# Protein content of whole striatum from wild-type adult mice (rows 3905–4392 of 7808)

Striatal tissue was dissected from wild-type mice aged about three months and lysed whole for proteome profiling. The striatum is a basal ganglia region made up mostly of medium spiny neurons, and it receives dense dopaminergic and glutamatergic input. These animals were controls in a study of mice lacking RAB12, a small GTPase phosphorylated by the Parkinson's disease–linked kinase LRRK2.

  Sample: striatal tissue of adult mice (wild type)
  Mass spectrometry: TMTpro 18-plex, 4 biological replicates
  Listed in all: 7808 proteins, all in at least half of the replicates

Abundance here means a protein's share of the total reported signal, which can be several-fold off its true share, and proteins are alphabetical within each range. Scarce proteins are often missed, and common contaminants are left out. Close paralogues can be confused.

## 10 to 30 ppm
1810009N02Rik (Uncharacterized protein); 5730455P16Rik (RIKEN cDNA 5730455P16 gene); Aacs (Acetoacetyl-CoA synthetase); Abca5 (Cholesterol transporter ABCA5); Abca8a (ABC-type organic anion transporter ABCA8A); Abcb9 (ABC-type oligopeptide transporter ABCB9); Abcf3 (ATP-binding cassette sub-family F member 3); Abhd17b (Alpha/beta hydrolase domain-containing protein 17B).
Abhd3 (Phospholipase ABHD3); Abl2 (Tyrosine-protein kinase ABL2); Acan (Aggrecan core protein); Acin1 (Apoptotic chromatin condensation inducer in the nucleus); Actl6b (Actin-like protein 6B); Adar (Double-stranded RNA-specific adenosine deaminase); Adcy1 (Adenylate cyclase type 1); Adcy3 (Adenylate cyclase type 3).
Ago1 (Protein argonaute-1); Ago3 (Protein argonaute-3); Agps (Alkyldihydroxyacetonephosphate synthase, peroxisomal); Ahnak2 (AHNAK nucleoprotein 2); Ahsa2 (Activator of 90 kDa heat shock protein ATPase homolog 2); Ahsg (Alpha-2-HS-glycoprotein); Ajm1 (Apical junction component 1 homolog); Alg5 (Dolichyl-phosphate beta-glucosyltransferase).
Alpl (Alkaline phosphatase, tissue-nonspecific isozyme); Anapc1 (Anaphase-promoting complex subunit 1); Ankrd17 (Ankyrin repeat domain-containing protein 17); Ano10 (Anoctamin-10); Anp32e (Acidic leucine-rich nuclear phosphoprotein 32 family member E); Anxa1 (Annexin A1); Anxa2 (Annexin A2); Ap1s2 (AP-1 complex subunit sigma-2).
Apba2 (Amyloid-beta A4 precursor protein-binding family A member 2); Arglu1 (Arginine and glutamate-rich protein 1); Arhgap10 (Rho GTPase-activating protein 10); Arhgef10 (Rho guanine nucleotide exchange factor 10); Arhgef18 (Rho guanine nucleotide exchange factor 18); Arhgef6 (Rho guanine nucleotide exchange factor 6); Arl15 (ADP-ribosylation factor-like protein 15); Arl2 (ADP-ribosylation factor-like protein 2).
Arl6ip3 (ARL-6 interacting protein-3); Arpc1b (Actin-related protein 2/3 complex subunit 1B); Arrb2 (Beta-arrestin-2); Arvcf (Splicing regulator ARVCF); Atg16l1 (Autophagy-related protein 16-1); Aup1 (Lipid droplet-regulating VLDL assembly factor AUP1); AW551984 (von Willebrand factor A domain-containing protein 5A); Bckdk (Branched-chain alpha-ketoacid dehydrogenase kinase).
Bcl2l1 (Bcl-2-like protein 1); Bclaf1 (Bcl-2-associated transcription factor 1); Begain (Brain-enriched guanylate kinase-associated protein); Bola3 (BolA-like protein 3); Bpnt2 (Golgi-resident adenosine 3',5'-bisphosphate 3'-phosphatase); Brap (BRCA1-associated protein); Brinp1 (BMP/retinoic acid-inducible neural-specific protein 1); C3 (Complement C3).
Ca1 (Carbonic anhydrase 1); Ca10 (Carbonic anhydrase-related protein 10); Ca4 (Carbonic anhydrase 4); Cacna1c (Voltage-dependent L-type calcium channel subunit alpha); Cacng2 (Voltage-dependent calcium channel gamma-2 subunit); Cavin2 (Caveolae-associated protein 2); Cbln1 (Cerebellin-1); Ccdc124 (Coiled-coil domain-containing protein 124).
Ccdc171 (Coiled-coil domain-containing protein 171); Ccdc18 (Coiled-coil domain-containing protein 18); Ccdc25 (Coiled-coil domain-containing protein 25); Ccdc51 (Mitochondrial potassium channel); Ccdc93 (Coiled-coil domain-containing protein 93); Ccm2 (Cerebral cavernous malformations protein 2 homolog); Ccp110 (Centriolar coiled-coil protein of 110 kDa); Cdc16 (Cell division cycle protein 16 homolog).
Cdc37l1 (Hsp90 co-chaperone Cdc37-like 1); Cdh20 (Cadherin-20); Cdh8 (Cadherin-8); Celf3 (CUGBP Elav-like family member 3); Celf5 (CUGBP, Elav-like family member 5); Cep104 (Centrosomal protein of 104 kDa); Cert1 (Ceramide transfer protein); Cfap298 (Cilia- and flagella-associated protein 298).
Chd1 (Chromodomain-helicase-DNA-binding protein 1); Chd5 (Chromodomain-helicase-DNA-binding protein 5); Chml (Rab proteins geranylgeranyltransferase component A 2); Clcc1 (Chloride channel CLIC-like protein 1); Clec2l (C-type lectin domain family 2 member L); Clstn3 (Calsyntenin-3); Cluh (Clustered mitochondria protein homolog); Cmtm4 (CKLF-like MARVEL transmembrane domain-containing protein 4).
Cnnm2 (Metal transporter CNNM2); Cnnm3 (Metal transporter CNNM3); Cnot3 (CCR4-NOT transcription complex subunit 3); Cnpy3 (Protein canopy homolog 3); Cnst (Consortin); Cntnap5a (Contactin-associated protein like 5-1); Coasy (Bifunctional coenzyme A synthase); Copz1 (Coatomer subunit zeta-1).
Cox6a1 (Cytochrome c oxidase subunit 6A1, mitochondrial); Cpd (Carboxypeptidase D); Cpeb4 (Cytoplasmic polyadenylation element-binding protein 4); Cps1 (Carbamoyl-phosphate synthase [ammonia], mitochondrial); Cpsf2 (Cleavage and polyadenylation specificity factor subunit 2); Cpsf6 (Cleavage and polyadenylation specificity factor subunit 6); Cpsf7 (Cleavage and polyadenylation specificity factor subunit 7); Cpt1c (Palmitoyl thioesterase CPT1C).
Crot (Peroxisomal carnitine O-octanoyltransferase); Csad (Cysteine sulfinic acid decarboxylase); Csdc2 (Cold shock domain-containing protein C2); Csk (Tyrosine-protein kinase CSK); Csnk1a1 (Casein kinase I isoform alpha); Cstf2t (Cleavage stimulation factor subunit 2 tau variant); Ctnnbl1 (Beta-catenin-like protein 1); Ctsl (Procathepsin L).
Cyp2d22 (Cytochrome P450, family 2, subfamily d, polypeptide 22); Cyp2s1 (Cytochrome P450 2S1); Dad1 (Dolichyl-diphosphooligosaccharide--protein glycosyltransferase subunit DAD1); Dap3 (Small ribosomal subunit protein mS29); Dars2 (Aspartate--tRNA ligase, mitochondrial); Dcaf7 (DDB1- and CUL4-associated factor 7); Dcakd (Dephospho-CoA kinase domain-containing protein); Dcun1d3 (DCN1-like protein 3).
Ddhd2 (Triacylglycerol hydrolase DDHD2); Ddi2 (Protein DDI1 homolog 2); Ddx25 (ATP-dependent RNA helicase DDX25); Dennd11 (DENN domain-containing protein 11); Dennd1a (DENN domain-containing protein 1A); Dgkg (Diacylglycerol kinase gamma); Dhcr7 (7-dehydrocholesterol reductase); Dhdh (Trans-1,2-dihydrobenzene-1,2-diol dehydrogenase).
Diablo (Diablo IAP-binding mitochondrial protein); Dmac1 (Distal membrane-arm assembly complex protein 1); Dmwd (Dystrophia myotonica WD repeat-containing protein); Dnajc16 (DnaJ homolog subfamily C member 16); Dnajc19 (Mitochondrial import inner membrane translocase subunit TIM14); Dnal1 (Dynein axonemal light chain 1); Dock7 (Dedicator of cytokinesis protein 7); Dync2h1 (Cytoplasmic dynein 2 heavy chain 1).
Dyrk1a (Dual specificity tyrosine-phosphorylation-regulated kinase 1A); Dyrk1b (Dual specificity tyrosine-phosphorylation-regulated kinase 1B); Ecsit (Evolutionarily conserved signaling intermediate in Toll pathway, mitochondrial); Edc4 (Enhancer of mRNA-decapping protein 4); Edil3 (EGF-like repeat and discoidin I-like domain-containing protein 3); Ednrb (Endothelin receptor type B); Eif2b2 (Translation initiation factor eIF2B subunit beta); Eif5b (Eukaryotic translation initiation factor 5B).
Elp4 (Elongator complex protein 4); Emb (Embigin); Emc10 (ER membrane protein complex subunit 10); Enpp4 (Bis(5'-adenosyl)-triphosphatase enpp4); Entpd1 (Ectonucleoside triphosphate diphosphohydrolase 1); Epha6 (Ephrin type-A receptor 6); Erlec1 (Endoplasmic reticulum lectin 1); Esyt1 (Extended synaptotagmin-1).
Etnk1 (Ethanolamine kinase 1); Exo1 (Exonuclease 1); Faf1 (FAS-associated factor 1); Fam3c (Protein FAM3C); Fan1 (Fanconi-associated nuclease 1); Fancm (Fanconi anemia group M protein homolog); Fbll1 (RNA 2'-O-methyltransferase FBLL1); Fbxl2 (F-box/LRR-repeat protein 2).
Fbxo22 (F-box only protein 22); Fbxo3 (F-box only protein 3); Fbxo7 (F-box only protein 7); Fdx1 (Adrenodoxin, mitochondrial); Fdxr (NADPH:adrenodoxin oxidoreductase, mitochondrial); Fen1 (Flap endonuclease 1); Fgb (Fibrinogen beta chain); Fgfr1op2 (FGFR1 oncogene partner 2 homolog).
Fgg (Fibrinogen gamma chain); Fkbp15 (FK506-binding protein 15); Fxyd6 (FXYD domain-containing ion transport regulator 6); Gabra4 (Gamma-aminobutyric acid receptor subunit alpha-4); Gabrd (Gamma-aminobutyric acid receptor subunit delta); Galnt13 (Polypeptide N-acetylgalactosaminyltransferase 13); Galnt16 (Polypeptide N-acetylgalactosaminyltransferase 16); Gatad2b (Transcriptional repressor p66-beta).
Gbp4 (Guanylate-binding protein 4); Gcc2 (GRIP and coiled-coil domain-containing protein 2); Gid8 (Glucose-induced degradation protein 8 homolog); Gigyf2 (GRB10-interacting GYF protein 2); Golga2 (Golgin subfamily A member 2); GOLGA7B (Golgin subfamily A member 7B); Golph3 (Golgi phosphoprotein 3); Gosr1 (Golgi SNAP receptor complex member 1).
Gpc5 (Glypican-5); Gpr37 (Prosaposin receptor GPR37); Gpsm1 (G-protein-signaling modulator 1); Grk3 (G protein-coupled receptor kinase 3); Guf1 (Translation factor Guf1, mitochondrial); Gys1 (Glycogen [starch] synthase, muscle); Hdgfl2 (Hepatoma-derived growth factor-related protein 2); Helz2 (3'-5' exoribonuclease HELZ2).
Herc1 (HECT and RLD domain-containing E3 ubiquitin protein ligase family member 1); Herc4 (Probable E3 ubiquitin-protein ligase HERC4); Hmbs (Porphobilinogen deaminase); Hmga1 (High mobility group protein HMG-I/HMG-Y); Hmgb3 (High mobility group protein B3); Hmgn3 (High mobility group nucleosome-binding domain-containing protein 3); Hpx (Hemopexin); Hsd11b1 (11-beta-hydroxysteroid dehydrogenase 1).
Hspa13 (Heat shock 70 kDa protein 13); Hspbp1 (Hsp70-binding protein 1); Hspg2 (Basement membrane-specific heparan sulfate proteoglycan core protein); Htatsf1 (17S U2 SnRNP complex component HTATSF1); Iba57 (Iron-sulfur cluster assembly factor IBA57, mitochondrial); Iglon5 (IgLON family member 5); Igsf11 (Immunoglobulin superfamily member 11); Iqgap1 (Ras GTPase-activating-like protein IQGAP1).
Irs2 (Insulin receptor substrate 2); Itfg1 (T-cell immunomodulatory protein); Itgb2 (Integrin beta-2); Jakmip1 (Janus kinase and microtubule-interacting protein 1); Jakmip2 (Janus kinase and microtubule-interacting protein 2); Jcad (Junctional cadherin 5-associated protein); Kcnip4 (Kv channel-interacting protein 4); Kcnj4 (Inward rectifier potassium channel 4).
Kcnn3 (Small conductance calcium-activated potassium channel protein 3); Kcnq4 (Potassium voltage-gated channel subfamily KQT member 4); Kcnq5 (Potassium voltage-gated channel subfamily KQT member 5); Kif27 (Kinesin-like protein KIF27); Kmt2a (Histone-lysine N-methyltransferase 2A); Kntc1 (Kinetochore-associated protein 1); Lactb2 (Endoribonuclease LACTB2); Lama3 (Laminin subunit alpha-3).
Larp1 (La-related protein 1); Lbr (Delta(14)-sterol reductase LBR); Lhpp (Phospholysine phosphohistidine inorganic pyrophosphate phosphatase); Lims1 (LIM and senescent cell antigen-like-containing domain protein 1); Lingo2 (Leucine-rich repeat and immunoglobulin-like domain-containing nogo receptor-interacting protein 2); Lmbrd2 (G-protein coupled receptor-associated protein LMBRD2); Lrrc8b (Volume-regulated anion channel subunit LRRC8B); Lrrfip1 (Leucine-rich repeat flightless-interacting protein 1).
Lrrfip2 (Leucine-rich repeat flightless-interacting protein 2); Lrrtm1 (Leucine-rich repeat transmembrane neuronal protein 1); Lrrtm2 (Leucine-rich repeat transmembrane neuronal protein 2); Lrrtm4 (Leucine-rich repeat transmembrane neuronal protein 4); Lsm3 (U6 snRNA-associated Sm-like protein LSm3); Lsm4 (U6 snRNA-associated Sm-like protein LSm4); Ltn1 (E3 ubiquitin-protein ligase listerin); Lyst (Lysosomal-trafficking regulator).
Map3k5 (Mitogen-activated protein kinase kinase kinase 5); Map4k3 (Mitogen-activated protein kinase kinase kinase kinase 3); Mapk4 (Mitogen-activated protein kinase 4); Mapk6 (Mitogen-activated protein kinase); Matk (Megakaryocyte-associated tyrosine-protein kinase); Mcat (Malonyl-CoA-acyl carrier protein transacylase, mitochondrial); Mcee (Methylmalonyl-CoA epimerase, mitochondrial); Meak7 (MTOR-associated protein MEAK7).
Mfap1a (Microfibrillar-associated protein 1A); Mga (MAX gene-associated protein); Micall1 (MICAL-like protein 1); Mindy2 (Ubiquitin carboxyl-terminal hydrolase MINDY-2); Mix23 (Protein MIX23); Mms19 (MMS19 nucleotide excision repair protein homolog); Mocs3 (Adenylyltransferase and sulfurtransferase MOCS3); Mpdz (Multiple PDZ domain protein).
Mrpl12 (Large ribosomal subunit protein bL12m); Mrpl21 (Large ribosomal subunit protein bL21m); Mrpl28 (Large ribosomal subunit protein bL28m); Mrpl47 (Large ribosomal subunit protein uL29m); Mrpl58 (Large ribosomal subunit protein mL62); Mrps10 (Small ribosomal subunit protein uS10m); Mrps30 (Large ribosomal subunit protein mL65); Mrps31 (Small ribosomal subunit protein mS31).
Mrs2 (Magnesium transporter MRS2 homolog, mitochondrial); Msmo1 (Methylsterol monooxygenase 1); Msrb2 (Methionine-R-sulfoxide reductase B2, mitochondrial); mt-Nd3 (NADH-ubiquinone oxidoreductase chain 3); Mta1 (Metastasis-associated protein MTA1); Mtmr6 (Phosphatidylinositol-3,5-bisphosphate 3-phosphatase MTMR6); Mtmr9 (Myotubularin-related protein 9); Mug1 (Murinoglobulin-1).
Mycbp2 (E3 ubiquitin-protein ligase MYCBP2); Naga (Alpha-N-acetylgalactosaminidase); Nav1 (Neuron navigator 1); Nbas (Neuroblastoma-amplified sequence); Ncbp1 (Nuclear cap-binding protein subunit 1); Ncbp2 (Nuclear cap-binding protein subunit 2); Ncoa1 (Nuclear receptor coactivator 1); Ncoa5 (Nuclear receptor coactivator 5).
Ndufaf1 (Complex I intermediate-associated protein 30, mitochondrial); Ngly1 (Peptide-N(4)-(N-acetyl-beta-glucosaminyl)asparagine amidase); Nid2; Nop2 (28S rRNA (cytosine-C(5))-methyltransferase); Nqo2 (Ribosyldihydronicotinamide dehydrogenase [quinone]); Nt5c3 (5'-nucleotidase, cytosolic III); Nt5c3a (Cytosolic 5'-nucleotidase 3A); Nt5c3b (7-methylguanosine phosphate-specific 5'-nucleotidase).
Nt5m (5'(3')-deoxyribonucleotidase, mitochondrial); Nucb2 (Nucleobindin-2); Nudt21 (Cleavage and polyadenylation specificity factor subunit 5); Obi1 (ORC ubiquitin ligase 1); Odf2 (Outer dense fiber protein 2); Olfm3 (Noelin-3); OPHN1 (OPHN1); Osbpl3 (Oxysterol-binding protein-related protein 3).
Osbpl6 (Oxysterol-binding protein); Otud7a (OTU domain-containing protein 7A); P33monox (Putative monooxygenase p33MONOX); Pacsin3 (Protein kinase C and casein kinase II substrate protein 3); Palmd (Palmdelphin); Pals1 (Protein PALS1); Pank4 (4'-phosphopantetheine phosphatase); Parp1 (Poly [ADP-ribose] polymerase).
Pcdh9 (Protocadherin 9); Pcyox1l (Prenylcysteine oxidase 1-like); Pde12 (2',5'-phosphodiesterase 12); Pdlim5 (PDZ and LIM domain protein 5); Pex1 (Peroxisomal ATPase PEX1); Pin4 (Peptidyl-prolyl cis-trans isomerase NIMA-interacting 4); Pkn2 (Serine/threonine-protein kinase N2); Plcb3 (1-phosphatidylinositol 4,5-bisphosphate phosphodiesterase beta-3).
Plcd1 (1-phosphatidylinositol 4,5-bisphosphate phosphodiesterase delta-1); Plgrkt (Plasminogen receptor (KT)); Plin4 (Perilipin-4); Poldip3 (Polymerase delta-interacting protein 3); Polr2a (DNA-directed RNA polymerase II subunit RPB1); Ppat (Amidophosphoribosyltransferase); Ppip5k1 (Inositol hexakisphosphate and diphosphoinositol-pentakisphosphate kinase 1); Ppp1r11 (E3 ubiquitin-protein ligase PPP1R11).
Ppp6r1 (Serine/threonine-protein phosphatase 6 regulatory subunit 1); Prkag1 (5'-AMP-activated protein kinase subunit gamma-1); Prkag2 (5'-AMP-activated protein kinase subunit gamma-2); Prkd1 (Serine/threonine-protein kinase D1); Prpf40a (Pre-mRNA-processing factor 40 homolog A); Prph (Peripherin); Prr36 (Proline-rich 36); Prrt1 (Proline-rich transmembrane protein 1).
Ptgfrn (Prostaglandin F2 receptor negative regulator); Ptpmt1 (Phosphatidylglycerophosphatase and protein-tyrosine phosphatase 1); Ptpn6 (Tyrosine-protein phosphatase non-receptor type 6); Pycr1 (Pyrroline-5-carboxylate reductase 1, mitochondrial); Qrsl1 (Glutamyl-tRNA(Gln) amidotransferase subunit A, mitochondrial); Rab11fip2 (Rab11 family-interacting protein 2); Rab27a (Ras-related protein Rab-27A); Rab33b (Ras-related protein Rab-33B).
Rab3ip (Rab-3A-interacting protein); Rad50 (DNA repair protein RAD50); Ranbp9 (Ran-binding protein 9); Rapgef1 (Rap guanine nucleotide exchange factor (GEF) 1); Rasa2 (Ras GTPase-activating protein 2); Rasgrp1 (RAS guanyl-releasing protein 1); Rb1cc1 (RB1-inducible coiled-coil protein 1); Rbfox1 (RNA binding protein fox-1 homolog 1).
Rbm15 (RNA-binding protein 15); Rbm25 (RNA-binding protein 25); Rbm8a (RNA-binding protein 8A); Rcan1 (Calcipressin-1); Rell2 (RELT-like protein 2); Rfk (Riboflavin kinase); Rftn1 (Raftlin); Robo1 (Roundabout homolog 1).
Rpap3 (RNA polymerase II-associated protein 3); Rpl36 (Large ribosomal subunit protein eL36); Rprd1b (Regulation of nuclear pre-mRNA domain-containing protein 1B); Rps6ka4 (Ribosomal protein S6 kinase alpha-4); Rtkn (Rhotekin); Rtn4ip1 (NAD(P)H oxidoreductase RTN4IP1, mitochondrial); Ryr3 (Ryanodine receptor 3); Sardh (Sarcosine dehydrogenase, mitochondrial).
Sars2 (Serine--tRNA ligase, mitochondrial); Sat2 (Thialysine N-epsilon-acetyltransferase); Scg3 (Secretogranin-3); Scyl1 (N-terminal kinase-like protein); Sdf2 (Stromal cell-derived factor 2); Sel1l (Protein sel-1 homolog 1); Sephs1 (Selenide, water dikinase 1); Serpina3k (Serine protease inhibitor A3K).
Serpinh1 (Serpin H1); Setd3 (Actin-histidine N-methyltransferase); Sez6 (Seizure protein 6); Sfi1 (Protein SFI1 homolog); Sh3pxd2a (SH3 and PX domain-containing protein 2A); Shoc2 (Leucine-rich repeat protein SHOC-2); Shtn1 (Shootin-1); Slc12a7 (Solute carrier family 12 member 7).
Slc20a1 (Sodium-dependent phosphate transporter 1); Slc25a10 (Mitochondrial dicarboxylate carrier); Slc25a14 (Brain mitochondrial carrier protein 1); Slc25a33 (Solute carrier family 25 member 33); Slc6a4 (Sodium-dependent serotonin transporter); Slirp (SRA stem-loop-interacting RNA-binding protein, mitochondrial); Smad2 (Mothers against decapentaplegic homolog 2); Smarcal1 (SWI/SNF-related matrix-associated actin-dependent regulator of chromatin subfamily A-like protein 1).
Smc1a (Structural maintenance of chromosomes protein 1A); Smchd1 (Structural maintenance of chromosomes flexible hinge domain-containing protein 1); Smim26 (Gene model 561, (NCBI)); Snrpf (Small nuclear ribonucleoprotein F); Snrpg (Small nuclear ribonucleoprotein G); Snu13 (NHP2-like protein 1); Sos1 (Son of sevenless homolog 1); Sphk2 (Sphingosine kinase 2).
Spon1 (Spondin-1); Ssr2 (Translocon-associated protein subunit beta); Ssrp1 (FACT complex subunit SSRP1); Stam2 (Signal transducing adapter molecule 2); Stambp (STAM-binding protein); Stat3 (Signal transducer and activator of transcription 3); Stim2 (Stromal interaction molecule 2); Stk32b (Serine/threonine-protein kinase 32B).
Supt5h (Transcription elongation factor SPT5); Surf4 (Surfeit locus protein 4); Syap1 (Synapse-associated protein 1); Synj2 (Synaptojanin-2); Tamm41 (Phosphatidate cytidylyltransferase, mitochondrial); Tanc1 (Protein TANC1); Tars2 (Threonine--tRNA ligase, mitochondrial); Tbc1d5 (TBC1 domain family member 5).
Tbcel (Tubulin-specific chaperone cofactor E-like protein); Tbk1 (Serine/threonine-protein kinase TBK1); Tbl1x (F-box-like/WD repeat-containing protein TBL1X); Tcerg1 (Transcription elongation regulator 1); Tcof1 (Treacle protein); Tecpr2 (MKIAA0297 protein); Tesc (Calcineurin B homologous protein 3); Tgm2 (Protein-glutamine gamma-glutamyltransferase 2).
Thsd7a (Thrombospondin type-1 domain-containing protein 7A); Tia1 (Cytotoxic granule associated RNA binding protein TIA1); Tiam1 (Rho guanine nucleotide exchange factor TIAM1); Tigar (Fructose-2,6-bisphosphatase TIGAR); Timm13 (Mitochondrial import inner membrane translocase subunit Tim13); Timm17b (Mitochondrial import inner membrane translocase subunit Tim17-B); Timm29 (Mitochondrial import inner membrane translocase subunit Tim29); Tma7 (Translation machinery-associated protein 7).
Tmeff2 (Tomoregulin-2); Tmem205 (Transmembrane protein 205); Tmem63b (Mechanosensitive cation channel TMEM63B); Tmem87a (Transmembrane protein 87A); Tmem94 (Transmembrane protein 94); Tmt1a (UbiE1); Tnks1bp1 (182 kDa tankyrase-1-binding protein); Tns3 (Tensin-3).
Tp53bp1 (TP53-binding protein 1); Tpbg (Trophoblast glycoprotein); Tpmt (Thiopurine S-methyltransferase); Trank1 (TPR and ankyrin repeat-containing protein 1); Trappc1 (Trafficking protein particle complex subunit 1); Trim67 (Tripartite motif-containing protein 67); Triobp (TRIO and F-actin-binding protein); Trip4 (Activating signal cointegrator 1).
Triqk (Triple QxxK/R motif-containing protein); Trp53i11 (Tumor protein p53-inducible protein 11); Tsr2 (Pre-rRNA-processing protein TSR2 homolog); Ttyh2 (Protein tweety homolog 2); Tubgcp2 (Gamma-tubulin complex component 2); Tulp3 (Tubby-related protein 3); Txndc9 (Thioredoxin domain-containing protein 9); U2surp (U2 snRNP-associated SURP motif-containing protein).
Ube2f (NEDD8-conjugating enzyme UBE2F); Ube2g1 (Ubiquitin-conjugating enzyme E2 G1); Ube2h (Ubiquitin-conjugating enzyme E2 H); Ube2i (SUMO-conjugating enzyme UBC9); Ube2q1 (Ubiquitin-conjugating enzyme E2 Q1); Ublcp1 (Ubiquitin-like domain-containing CTD phosphatase 1); Ubtf (Nucleolar transcription factor 1); Ubxn2b (UBX domain-containing protein 2B).
Uchl5 (Ubiquitin carboxyl-terminal hydrolase isozyme L5); Ufl1 (E3 UFM1-protein ligase 1); Ufm1 (Ubiquitin-fold modifier 1); Uggt2 (UDP-glucose glycoprotein glucosyltransferase 2); Uqcc3 (Ubiquinol-cytochrome-c reductase complex assembly factor 3); Use1 (Vesicle transport protein USE1); Usp31 (Ubiquitin-specific peptidase 31); Usp47 (Ubiquitin carboxyl-terminal hydrolase 47).
Utrn (Utrophin); Uvrag (UV radiation resistance-associated protein); Vldlr (Very low-density lipoprotein receptor); Vma21 (Vacuolar ATPase assembly integral membrane protein Vma21); Vps35l (VPS35 endosomal protein-sorting factor-like); Vps39 (Vam6/Vps39-like protein); Vps9d1 (VPS9 domain-containing protein 1); Vti1b (Vesicle transport through interaction with t-SNAREs homolog 1B).
Washc4 (WASH complex subunit 4); Wdr11 (WD repeat-containing protein 11); Wdr20 (WD repeat-containing protein 20); Wdr77 (Methylosome protein WDR77); Wdr82 (WD repeat-containing protein 82); Wrnip1 (ATPase WRNIP1); Wwp2 (NEDD4-like E3 ubiquitin-protein ligase WWP2); Yif1b (Protein YIF1B).
Yme1l1 (ATP-dependent zinc metalloprotease YME1L1); Ythdf2 (YTH domain-containing family protein 2); Ythdf3 (YTH domain-containing family protein 3); Zc3h7b (Zinc finger CCCH type-containing 7B); Znf330 (Zinc finger protein 330); Zranb2 (Zinc finger Ran-binding domain-containing protein 2); Zw10 (Centromere/kinetochore protein zw10 homolog); Zzef1 (Zinc finger ZZ-type and EF-hand domain-containing protein 1).